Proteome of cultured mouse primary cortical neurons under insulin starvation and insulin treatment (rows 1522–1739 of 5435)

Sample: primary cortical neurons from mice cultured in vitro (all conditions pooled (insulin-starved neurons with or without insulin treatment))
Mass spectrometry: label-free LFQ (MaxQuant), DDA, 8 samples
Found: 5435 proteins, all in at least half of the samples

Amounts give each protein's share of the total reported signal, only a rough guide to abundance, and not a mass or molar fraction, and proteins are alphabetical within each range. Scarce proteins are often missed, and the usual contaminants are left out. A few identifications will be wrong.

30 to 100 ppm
Aarsd1 Alanyl-tRNA editing protein Aarsd1
Abcb7 Iron-sulfur clusters transporter ABCB7, mitochondrial
Acaa2 3-ketoacyl-CoA thiolase, mitochondrial
Acadl Long-chain specific acyl-CoA dehydrogenase, mitochondrial
Acp1 Low molecular weight phosphotyrosine protein phosphatase
Actn1 Alpha-actinin-1
Adgrl1 Adhesion G protein-coupled receptor L1
Adrm1 Proteasomal ubiquitin receptor ADRM1
Adsl Adenylosuccinate lyase
Alcam CD166 antigen
Aldh1l1 Cytosolic 10-formyltetrahydrofolate dehydrogenase
Anp32b Acidic leucine-rich nuclear phosphoprotein 32 family member B
Anxa5 Annexin A5
Ap3m1 AP-3 complex subunit mu-1
Apex1 DNA repair nuclease/redox regulator APEX1
App Amyloid-beta precursor protein
Atic Bifunctional purine biosynthesis protein ATIC
Atrx Transcriptional regulator ATRX
Bag6 Large proline-rich protein BAG6
Bcat1 Branched-chain-amino-acid aminotransferase, cytosolic
Bckdhb 2-oxoisovalerate dehydrogenase subunit beta, mitochondrial
Brk1 Protein BRICK1
Brox BRO1 domain-containing protein BROX
Cacna2d2 Voltage-dependent calcium channel subunit alpha-2/delta-2
Cadm1 Cell adhesion molecule 1
Cadm2 Cell adhesion molecule 2
Camsap3 Calmodulin-regulated spectrin-associated protein 3
Capns1 Calpain small subunit 1
Carhsp1 Calcium-regulated heat stable protein 1
Cars1 Cysteine--tRNA ligase, cytoplasmic
Cask Peripheral plasma membrane protein CASK
Ccar1 Cell division cycle and apoptosis regulator protein 1
Ccar2 Cell cycle and apoptosis regulator protein 2
Cdv3 Protein CDV3
Chd3 Chromodomain helicase DNA binding protein 3
Chl1 Neural cell adhesion molecule L1-like protein
Chmp7 Charged multivesicular body protein 7
Ckmt1 Creatine kinase U-type, mitochondrial
Clip2 CAP-Gly domain-containing linker protein 2
Cnbp CCHC-type zinc finger nucleic acid binding protein
Cnksr2 Connector enhancer of kinase suppressor of ras 2
Cops2 COP9 signalosome complex subunit 2
Cpsf7 Cleavage and polyadenylation specificity factor subunit 7
Cstb Cystatin-B
Dap3 Small ribosomal subunit protein mS29
Dctn5 Dynactin subunit 5
Ddb1 DNA damage-binding protein 1
Ddx46 Probable ATP-dependent RNA helicase DDX46
Dhx30 ATP-dependent RNA helicase DHX30
Dip2b Disco-interacting protein 2 homolog B
Diras2 GTP-binding protein Di-Ras2
Dlg2 Disks large homolog 2
Dlgap4 Disks large-associated protein 4
Dnaja3 DnaJ homolog subfamily A member 3, mitochondrial
Dock7 Dedicator of cytokinesis protein 7
Dync1i1 Cytoplasmic dynein 1 intermediate chain 1
Dync1li2 Cytoplasmic dynein 1 light intermediate chain 2
Ecpas Proteasome adapter and scaffold protein ECM29
Eef1e1 Eukaryotic translation elongation factor 1 epsilon-1
Egfr Epidermal growth factor receptor
Eif2s2 Eukaryotic translation initiation factor 2 subunit 2
Evl Ena/VASP-like protein
Exog Nuclease EXOG, mitochondrial
Fads2 Acyl-CoA 6-desaturase
Fam162a Protein FAM162A
Fkbp8 Peptidyl-prolyl cis-trans isomerase FKBP8
Fxr1 RNA-binding protein FXR1
Fxr2 RNA-binding protein FXR2
G6pdx Glucose-6-phosphate 1-dehydrogenase X
Gapvd1 GTPase-activating protein and VPS9 domain-containing protein 1
Gcat 2-amino-3-ketobutyrate coenzyme A ligase, mitochondrial
Gid8 Glucose-induced degradation protein 8 homolog
Git1 ARF GTPase-activating protein GIT1
Gnl2 Nucleolar GTP-binding protein 2
Gns N-acetylglucosamine-6-sulfatase
Gorasp2 Golgi reassembly-stacking protein 2
Gosr2 Golgi SNAP receptor complex member 2
Gps1 COP9 signalosome complex subunit 1
Gpsm1 G-protein-signaling modulator 1
Gpt2 Alanine aminotransferase 2
Grsf1 G-rich sequence factor 1
Gucy1a1 Guanylate cyclase soluble subunit alpha-1
Guk1 Guanylate kinase
Hmox2 Heme oxygenase 2
Huwe1 E3 ubiquitin-protein ligase HUWE1
Iigp1 Interferon-inducible GTPase 1
Islr2 Immunoglobulin superfamily containing leucine-rich repeat protein 2
Itm2b Integral membrane protein 2B
Kif21b Kinesin-like protein KIF21B
Kif3a Kinesin-like protein KIF3A
Kiz Centrosomal protein kizuna
Klhl6 Kelch-like protein 6
Lin7c Protein lin-7 homolog C
Lman1 Protein ERGIC-53
Lman2 Vesicular integral-membrane protein VIP36
Lmnb2 Lamin-B2
Lrpap1 Alpha-2-macroglobulin receptor-associated protein
Lsm12 Protein LSM12
Lypla2 Acyl-protein thioesterase 2
Map6 Microtubule-associated protein 6
Mapre3 Microtubule-associated protein RP/EB family member 3
Marchf5 E3 ubiquitin-protein ligase MARCHF5
Mark1 Serine/threonine-protein kinase MARK1
Mbd3 Methyl-CpG-binding domain protein 3
Med16 Mediator of RNA polymerase II transcription subunit 16
Micos10 MICOS complex subunit Mic10
Mogs Mannosyl-oligosaccharide glucosidase
Mpst 3-mercaptopyruvate sulfurtransferase
Mrpl13 Large ribosomal subunit protein uL13m
Mtap S-methyl-5'-thioadenosine phosphorylase
Mtatp6 ATP synthase F(0) complex subunit a
Mtcl3 Microtubule cross-linking factor 3
Mtfr1l Mitochondrial fission regulator 1-like
Mthfd2 Bifunctional methylenetetrahydrofolate dehydrogenase/cyclohydrolase, mitochondrial
Mtrex Exosome RNA helicase MTR4
Mydgf Myeloid-derived growth factor
Nampt Nicotinamide phosphoribosyltransferase
Napb Beta-soluble NSF attachment protein
Nceh1 Neutral cholesterol ester hydrolase 1
Ndrg3 Protein NDRG3
Ndrg4 Protein NDRG4
Ndst1 Bifunctional heparan sulfate N-deacetylase/N-sulfotransferase 1
Ndufa11 NADH dehydrogenase [ubiquinone] 1 alpha subcomplex subunit 11
Ndufa7 NADH dehydrogenase [ubiquinone] 1 alpha subcomplex subunit 7
Ndufb7 NADH dehydrogenase [ubiquinone] 1 beta subcomplex subunit 7
Ndufb8 NADH dehydrogenase [ubiquinone] 1 beta subcomplex subunit 8, mitochondrial
Ndufs5 NADH dehydrogenase [ubiquinone] iron-sulfur protein 5
Necap1 Adaptin ear-binding coat-associated protein 1
Neo1 Neogenin
Nfib Nuclear factor 1 B-type
Nomo1 BOS complex subunit NOMO1
Nt5c2 Cytosolic purine 5'-nucleotidase
Nup160 Nuclear pore complex protein Nup160
Nup93 Nuclear pore complex protein Nup93
Pabpn1 Polyadenylate-binding protein 2
Pacs1 Phosphofurin acidic cluster sorting protein 1
Pak3 Serine/threonine-protein kinase PAK 3
Parp14 Protein mono-ADP-ribosyltransferase PARP14
Pcdh10 OL-protocadherin isoform
Pcmt1 Protein-L-isoaspartate(D-aspartate) O-methyltransferase
Pdhx Pyruvate dehydrogenase protein X component, mitochondrial
Pfdn1 Prefoldin subunit 1
Pgrmc2 Membrane-associated progesterone receptor component 2
Pih1d1 PIH1 domain-containing protein 1
Pld3 5'-3' exonuclease PLD3
Plgrkt Plasminogen receptor (KT)
Pmm2 Phosphomannomutase 2
Polr2h DNA-directed RNA polymerases I, II, and III subunit RPABC3
Ppp1cc Serine/threonine-protein phosphatase PP1-gamma catalytic subunit
Ppp1r21 Protein phosphatase 1 regulatory subunit 21
Ppp1r7 Protein phosphatase 1 regulatory subunit 7
Prdm16 Histone-lysine N-methyltransferase PRDM16
Prnp Major prion protein
Prpf40a Pre-mRNA-processing factor 40 homolog A
Psmd4 26S proteasome non-ATPase regulatory subunit 4
Ptcd3 Small ribosomal subunit protein mS39
Ptprd Receptor-type tyrosine-protein phosphatase delta
Ptprg Receptor-type tyrosine-protein phosphatase gamma
Ptprz1 Receptor-type tyrosine-protein phosphatase zeta
Pura Transcriptional activator protein Pur-alpha
Rab3ip Rab-3A-interacting protein
Rars2 Probable arginine--tRNA ligase, mitochondrial
Rbbp7 Histone-binding protein RBBP7
Reep1 Receptor expression-enhancing protein 1
Rer1 Protein RER1
Rheb GTP-binding protein Rheb
Rmdn3 Regulator of microtubule dynamics protein 3
Rnf40 E3 ubiquitin-protein ligase BRE1B
Rps29 Small ribosomal subunit protein uS14
Scamp5 Secretory carrier-associated membrane protein 5
Sccpdh Saccharopine dehydrogenase-like oxidoreductase
Scp2 Sterol carrier protein 2
Sdhd Succinate dehydrogenase [ubiquinone] cytochrome b small subunit, mitochondrial
Sec13 Protein SEC13 homolog
Sf3b6 Splicing factor 3B subunit 6
Sgpl1 Sphingosine-1-phosphate lyase 1
Sh3gl1 Endophilin-A2
Sh3glb1 Endophilin-B1
Shtn1 Shootin-1
Slc25a17 Peroxisomal membrane protein PMP34
Smarca4 SWI/SNF-related matrix-associated actin-dependent regulator of chromatin subfamily A member 4
Smarce1 SWI/SNF-related matrix-associated actin-dependent regulator of chromatin subfamily E member 1
Smpd4 Sphingomyelin phosphodiesterase 4
Snrpb2 U2 small nuclear ribonucleoprotein B''
Sorcs2 VPS10 domain-containing receptor SorCS2
Sst Somatostatin
Strip1 Striatin-interacting protein 1
Stt3b Dolichyl-diphosphooligosaccharide--protein glycosyltransferase subunit STT3B
Sugp2 SURP and G-patch domain-containing protein 2
Sumo1 Small ubiquitin-related modifier 1
Syn2 Synapsin-2
Tbce Tubulin-specific chaperone E
Thy1 Thy-1 membrane glycoprotein
Tmed4 Transmembrane emp24 domain-containing protein 4
Tmem11 Transmembrane protein 11, mitochondrial
Tmem267 Transmembrane protein 267
Tmem33 Transmembrane protein 33
Tnpo1 Transportin-1
Tor1aip1 Torsin-1A-interacting protein 1
Tpm1 Tropomyosin 1, alpha
Tpp2 Tripeptidyl-peptidase 2
Trap1 Heat shock protein 75 kDa, mitochondrial
Trappc4 Trafficking protein particle complex subunit 4
Trim67 Tripartite motif-containing protein 67
Trio Triple functional domain protein
Tsc22d1 TSC22 domain family protein 1
Tubgcp2 Gamma-tubulin complex component 2
Txnl1 Thioredoxin-like protein 1
Uba6 Ubiquitin-like modifier-activating enzyme 6
Ube2k Ubiquitin-conjugating enzyme E2 K
Vps45 Vacuolar protein sorting-associated protein 45
Vti1b Vesicle transport through interaction with t-SNAREs homolog 1B
Wasf1 Actin-binding protein WASF1
Xpot Exportin-T
Ythdf3 YTH domain-containing family protein 3
Zbtb18 Zinc finger and BTB domain-containing protein 18
Znf326 DBIRD complex subunit ZNF326
Znf532 Zinc finger protein 532